VIT_17s0000g07450, glycerophosphodiester phosphodiesterase, Vitis vinifera

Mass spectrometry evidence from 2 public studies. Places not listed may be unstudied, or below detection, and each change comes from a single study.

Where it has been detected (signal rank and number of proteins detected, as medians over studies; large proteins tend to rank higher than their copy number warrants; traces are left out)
berry skin (Vitis vinifera with Vitis labrusca)  rank 290 of 820 (1 study)
leaf petiole  rank 730 of 3900 (1 study)
leaf petiole (Vitis vinifera with Grapevine red blotch virus)  rank 960 of 4000 (1 study)
leaf  rank 1200 of 2300 (1 study)
leaf (Vitis vinifera with Grapevine red blotch virus)  rank 1200 of 2400 (1 study)
young leaf  rank 1300 of 2400 (1 study)
young leaf (Vitis vinifera with Grapevine red blotch virus)  rank 1400 of 2400 (1 study)